Title: Danio rerio zgc:86725, Actin alpha cardiac muscle 1a

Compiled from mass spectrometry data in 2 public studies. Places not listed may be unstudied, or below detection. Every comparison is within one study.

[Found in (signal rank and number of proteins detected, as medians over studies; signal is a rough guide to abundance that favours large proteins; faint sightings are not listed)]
* larval trunk | no. 550 of 5700 (1 study)

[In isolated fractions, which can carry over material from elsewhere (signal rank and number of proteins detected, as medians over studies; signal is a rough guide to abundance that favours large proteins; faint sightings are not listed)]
* heart ventricle, half-decellularized extracellular matrix | no. 110 of 370 (1 study)

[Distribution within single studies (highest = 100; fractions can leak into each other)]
* fractions of heart ventricle: half-decellularized extracellular matrix 100

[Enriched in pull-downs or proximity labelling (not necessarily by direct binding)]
* ventricles of adult zebrafish hearts; half-decellularized vs native whole ventricles: quantified only in half decellularized (n=3)